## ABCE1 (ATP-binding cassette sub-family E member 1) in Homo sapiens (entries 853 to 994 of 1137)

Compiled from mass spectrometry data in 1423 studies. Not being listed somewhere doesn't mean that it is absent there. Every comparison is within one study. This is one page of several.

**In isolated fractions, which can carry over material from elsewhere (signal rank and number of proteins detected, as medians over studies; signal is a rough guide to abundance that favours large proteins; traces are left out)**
• MHCCLM3 cells, extracellular vesicles — rank 320 of 1500 (1 study)
• HEK293 cells, nucleus — rank 290 of 1200 (1 study)
• trophectoderm stem cells, nanovesicles — rank 380 of 2100 (1 study)
• LoVo cells, extracellular vesicles — rank 370 of 2000 (1 study)
• TOM-1 cells, cell surface — rank 400 of 2300 (1 study)
• U2OS cells, mitochondria — rank 380 of 2100 (1 study)
• HIPEC cells, extracellular vesicles (Homo sapiens with Human betaherpesvirus 5) — rank 400 of 2300 (1 study)
• brain microvascular endothelial cells, extracellular vesicles — rank 460 of 2900 (1 study)
• primary NK cells, extracellular vesicles — rank 360 of 1700 (1 study)
• K562 cells, extracellular vesicles — rank 300 of 1200 (1 study)
• KM12L4a cells, culture medium — rank 470 of 2700 (1 study)
• MDA-MB-231 cells, cytosol — rank 580 of 4200 (1 study)
• MOLM-14 cells, extracellular vesicles — rank 480 of 2800 (1 study)
• HEK293T cells, REEP5-positive ER membrane vesicles — rank 550 of 3700 (1 study)
• COLO 205 cells, extracellular vesicles — rank 420 of 2100 (1 study)
• HIPEC cells, extracellular vesicles — rank 430 of 2200 (1 study)
• fibroblasts, nucleus — rank 740 of 6600 (1 study)
• fibroblasts, nucleus (Homo sapiens with Murine respirovirus) — rank 750 of 6600 (1 study)
• L363 cells, cell surface — rank 510 of 3000 (1 study)
• fibroblasts, culture medium — rank 390 of 1700 (1 study)
• HBEC34-KT cells, culture medium — rank 680 of 5000 (1 study)
• foreskin fibroblasts, cytoplasm — rank 740 of 5900 (1 study)
• KE-37 cells, centrosomes — rank 530 of 3000 (1 study)
• PC-3 cells, extracellular vesicles — rank 580 of 3600 (1 study)
• cancer-associated fibroblasts, culture medium — rank 620 of 4100 (1 study)
• REH cells, cell surface — rank 460 of 2300 (1 study)
• PNT2 cells, membranes — rank 550 of 3000 (1 study)
• HEK293T cells, extracellular vesicles — rank 480 of 2300 (4 studies, 450 to 600)
• MEG-01 cells, secretome — rank 490 of 2300 (1 study)
• MDA-MB-231 cells, extracellular vesicles — rank 440 of 1900 (2 studies, 420 to 460)
• engineered vascular tissue, ECM-enriched extract (guanidine) — rank 920 of 7800 (1 study)
• U937 cells, culture medium — rank 480 of 2100 (1 study)
• 16HBE14o- cells, microvesicles (Homo sapiens with Mycobacteroides abscessus) — rank 720 of 4500 (1 study)
• HEK293 cells, nucleoplasm — rank 680 of 4000 (1 study)
• RPMI 8226 cells, cell surface — rank 550 of 2600 (2 studies, 380 to 720)
• SW480 cells, extracellular vesicles — rank 480 of 2000 (1 study)
• SUIT-2 cells, culture medium — rank 470 of 1900 (1 study)
• SK-N-BE(2)-C cells, plasma membrane — rank 770 of 4900 (1 study)
• AMO-1 cells, cell surface — rank 600 of 3000 (2 studies, 560 to 650)
• LS1034 cells, culture medium — rank 830 of 5700 (1 study)
• HUVEC, extracellular matrix deposit — rank 460 of 1700 (1 study)
• BEAS-2B cells, cytoplasm — rank 680 of 3800 (1 study)
• NGP cells, plasma membrane — rank 820 of 5500 (1 study)
• plasma cells, cell surface — rank 660 of 3500 (1 study)
• virions (Human betaherpesvirus 5 with Homo sapiens) — rank 480 of 1800 (1 study)
• MCF-7 cells, extracellular vesicles — rank 440 of 1500 (2 studies, 96 to 780)
• HCT116 cells, nucleus — rank 780 of 4700 (1 study)
• HD-MB03 cells, nucleus — rank 540 of 2200 (1 study)
• HCT116 cells, cytoplasm — rank 640 of 3000 (2 studies, 560 to 720)
• K562 cells, lysosomes — rank 720 of 3700 (1 study)
• A549 cells, early endosomes (Homo sapiens with Influenza A virus) — rank 1000 of 7400 (1 study)
• IMR-90 cells, soluble fraction — rank 1000 of 7100 (1 study)
• kidney organoids, cellular fraction — rank 780 of 4100 (1 study)
• HUVEC, culture medium — rank 690 of 3100 (1 study)
• HEK293F cells, microsomes — rank 730 of 3500 (1 study)
• MDA-MB-231 cells, nucleus — rank 840 of 4600 (1 study)
• KBM-7 cells, chromatin — rank 720 of 3200 (1 study)
• iPSC-derived cardiac fibroblast matrix, decellularized extracellular matrix — rank 970 of 5700 (1 study)
• HEK293 cells, culture medium — rank 640 of 2500 (1 study)
• HEK293T cells, lysosomes — rank 660 of 2600 (1 study)
• SU-DHL-5 cells, chromatin — rank 780 of 3400 (1 study)
• metastatic melanoma tissue, extracellular vesicles — rank 1000 of 6000 (1 study)
• kidney organoids, extracellular matrix — rank 800 of 3500 (1 study)
• H1299 cells, nuclear inclusions — rank 780 of 3300 (1 study)
• LNCaP cells, extracellular vesicles — rank 850 of 3800 (1 study)
• breast adipose tissue, extracellular vesicles — rank 650 of 2300 (1 study)
• SW480 cells, culture medium — rank 980 of 5100 (1 study)
• engineered vascular tissue, soluble extract — rank 1200 of 8100 (1 study)
• NCCIT cells, membranes — rank 810 of 3400 (1 study)
• neuroblastoma xenograft, plasma membrane — rank 940 of 4500 (1 study)
• SK-BR-3 cells, membranes — rank 700 of 2500 (1 study)
• umbilical vein endothelial cells, mitochondria (Homo sapiens with Acinetobacter baumannii) — rank 740 of 2600 (1 study)
• SK-N-AS cells, plasma membrane — rank 970 of 4400 (1 study)
• RPE1 cells, chromatin — rank 1000 of 4600 (1 study)
• bronchial epithelial cells, mucus — rank 950 of 4000 (1 study)
• iPSC-derived cortical neurons, insoluble fraction — rank 870 of 3200 (1 study)
• A549 cells, late endosomes (Homo sapiens with Influenza A virus) — rank 1400 of 7200 (1 study)
• HEK293 cells, mitochondria — rank 1000 of 4200 (5 studies, 350 to 1600)
• HCT116 cells, membranes — rank 1000 of 3800 (1 study)
• U2OS cells, mitochondrial membranes — rank 970 of 3600 (1 study)
• IMR-5 cells, plasma membrane — rank 1100 of 4500 (1 study)
• MDA-MB-231 cells, membranes — rank 1100 of 4300 (1 study)
• glioblastoma cells, mitochondria-associated membranes — rank 1500 of 7500 (1 study)
• HEK293 cells, Sarkosyl-soluble fraction — rank 990 of 3300 (1 study)
• pancreatic cancer cell lines, cell surface — rank 1000 of 3600 (1 study)
• vascular smooth muscle cells, extracellular vesicles — rank 1100 of 3900 (1 study)
• Huh7 cells, nucleus — rank 1100 of 4200 (1 study)
• nasal epithelial cells, mucus — rank 1100 of 4000 (1 study)
• liver, microsomes — rank 1100 of 3800 (1 study)
• SH-SY5Y cells, plasma membrane — rank 1200 of 4600 (1 study)
• NLF cells, plasma membrane — rank 1200 of 4300 (1 study)
• spinal cord, synaptoneurosomes — rank 1400 of 5500 (1 study)
• NBL-S cells, plasma membrane — rank 1400 of 4800 (1 study)
• angular gyrus, sarkosyl-insoluble fraction — rank 1900 of 7500 (1 study)

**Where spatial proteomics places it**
• nucleus (UniProt gives cytoplasm and mitochondrion) — MRC-5 cells, THP-1 cells, CFBE41o- cells

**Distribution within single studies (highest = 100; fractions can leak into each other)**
• induced pluripotent stem cells 100, neural progenitor cells 28, cortical neurons 17
• liver sinusoidal endothelial cells 100, hepatic stellate cells 68, hepatocytes 18, Kupffer cells 16
• BV-173 cells cell surface 100, BEL-1 cells cell surface 94, KOPN-8 cells cell surface 92, SEM cells cell surface 58, down to REH cells cell surface 42
• PNT2 cells membranes 100, SK-BR-3 cells membranes 76, Caco-2 cells membranes 21
• MKN cells 100, NUGC cells 64, HFE cells 49
• fractions of trophectoderm stem cells: nanovesicles 100, whole 74, extracellular vesicles 49
• HLE cells 100, HLF cells 94, PH5CH hepatocytes 64, SNU-182 cells 57, down to SNU-387 cells 37
• Jurkat cells 100, K562 cells 84, BLM cells 80, SK-MEL-147 cells 73, down to NCI-H2030 cells 34
• SW1990 cells 100, Panc 10.05 cells 77, HPAC cells 73, PANC-1 cells 72, down to AsPC-1 cells 57
• HLE cells 100, HLF cells 94, PH5CM-LTb1 cells 76, PH5CH-LTm cells 74, down to SNU-387 cells 36
• GIN28 cells 100, GIN31 cells 22, GIN8 cells 16, astrocytes 14
• GIN28 cells membranes 100, astrocytes membranes 70, GIN31 cells membranes 49, GIN8 cells membranes 32
• ES-2 cells 100, NIH:OVCAR-3 cells 100, A2780 cells 95, IGROV1 cells 90, down to CaOV3 cells 41
• bone marrow reticulocytes 100, reticulocytes 78, red blood cells 15
• fractions of MDA-MB-231 cells: small extracellular vesicles 100, motile vesicles 48, blebbisomes 47, large extracellular vesicles 31

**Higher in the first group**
• EBV infection (2 days) vs uninfected — primary B cells isolated from human peripheral blood and cultured — 1.3× (n=3)
• EBV infection (4 days) vs uninfected — primary B cells isolated from human peripheral blood and cultured — 1.4× (n=3)
• EBV infection (7 days) vs uninfected — primary B cells isolated from human peripheral blood and cultured — 1.4× (n=3)
• EBV infection (14 days) vs uninfected — primary B cells isolated from human peripheral blood and cultured — 1.4× (n=3)
• CHIR99021 vs untreated — concentrated conditioned medium of human bone marrow-derived multipotent stromal cells cultured in serum-free medium — 1.7× (n=4)
• CHIR99021 plus IFN-gamma vs untreated — concentrated conditioned medium of human bone marrow-derived multipotent stromal cells cultured in serum-free medium — 1.6× (n=4)
• RS-35d (20 µM, 24 h) vs DMSO vehicle — human BxPC-3 pancreatic ductal adenocarcinoma cells — 1.5× (n=3)
• SARS-CoV-2 infection (24 h) vs mock — human Calu-3 cells — 1.7× (n=3)
• colon tumour vs non-tumour mucosa — extracellular vesicles isolated from the interstitium of human colon tissue — 2.2× (n=10)
• primary colorectal cancer tumour vs normal colon tissue — formalin-fixed paraffin-embedded tissue from colorectal cancer patients — 1.7× (n=16)
• Httex1 72Q-GFP vs GFP alone — urea-soluble insoluble fraction of human HEK293 cells transfected with huntingtin exon 1 constructs — 2.4× (n=3)
• MG132 vs DMSO in cysteine-free medium — human HEK293T cells — 2.3× (n=4)
• chronic BRAF-inhibitor resistant vs parental, both DMSO-treated — human K029A melanoma cells — 1.5× (n=3)
• CL1-5 cell line vs CL1-0 cell line — membrane proteins from human lung adenocarcinoma cell lines — 2.3× (n=3)
• M1 macrophages vs monocytes — monocyte-derived myeloid cells from healthy human blood donors vs monocytes from healthy human blood donors — 1.8× (n=3)
• M2 macrophages vs monocytes — monocyte-derived myeloid cells from healthy human blood donors vs monocytes from healthy human blood donors — 2.1× (n=3)
• radioresistant OE33R vs parental radiosensitive OE33P — human OE33 oesophageal adenocarcinoma cells — 1.6× (n=4)
• SHP099 vs DMSO — conditioned medium of human pancreatic stellate cells — 1.7× (n=3)
• 48 h after enzymatic dissociation vs undissociated monolayer — human induced pluripotent stem cell-derived retinal pigment epithelium monolayers — 1.5× (n=3)
• 7 days after wounding vs 1 day after wounding — full-thickness skin biopsies from leg wounds of healthy older adults — 1.3× (n=14)
• chronic vs acute stimulation at day 6 — in vitro stimulated primary human T cells — 1.7× (n=3)
• chronic vs acute stimulation at day 8 — in vitro stimulated primary human T cells — 1.8× (n=3)
• TNF plus cycloheximide (4 h) vs before treatment — culture supernatant of human THP-1 cells — 3.7× (n=4)
• TNF plus cycloheximide (24 h) vs before treatment — culture supernatant of human THP-1 cells — 3.5× (n=4)

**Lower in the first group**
• 24 h after induction vs uninduced, both DMSO vehicle — chromatin fraction of human BLaER1 cells — 1.6× (n=3)
• adipogenic differentiation (14 days) vs undifferentiated — human bone marrow-derived mesenchymal stromal cells expanded in culture — 1.7× (n=5)
• cortical organoids (IDMA medium) vs undifferentiated iPSCs — 10-week cortical organoids differentiated from human induced pluripotent stem cells vs human induced pluripotent stem cells (UCLiOO017-A-1 line) — 1.8× (n=3)
• cortical organoids (BrainPhys medium) vs undifferentiated iPSCs — 10-week cortical organoids differentiated from human induced pluripotent stem cells vs human induced pluripotent stem cells (UCLiOO017-A-1 line) — 1.9× (n=3)
• STM METTL3 inhibitor vs DMSO — cultured human cells — 1.5× (n=4)
• conversion into adipocyte-like cells vs non-converted fibroblasts — normal human dermal fibroblasts cultured in vitro — 2× (n=6)
• 14 days of differentiation (PBS) vs undifferentiated — human neural stem cells differentiated in culture for 14 days vs human neural stem cells in culture — 1.7× (n=3)
• 30 days of differentiation vs undifferentiated stem cells — human neocortex-derived neuroepithelial stem cell cultures — 1.7× (n=3)